Title: Hmox2 heme oxygenase (biliverdin-producing), Mesocricetus auratus

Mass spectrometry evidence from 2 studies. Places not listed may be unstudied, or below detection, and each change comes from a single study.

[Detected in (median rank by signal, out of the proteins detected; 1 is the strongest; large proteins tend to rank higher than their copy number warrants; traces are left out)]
BHK-21 cells	rank 1100 of 7000 (1 study)
inferior colliculus	rank 1300 of 5000 (1 study)

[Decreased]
hamster BHK-21 fibroblast cells | 4 °C cold exposure vs 37 °C | 1.5× (n=4)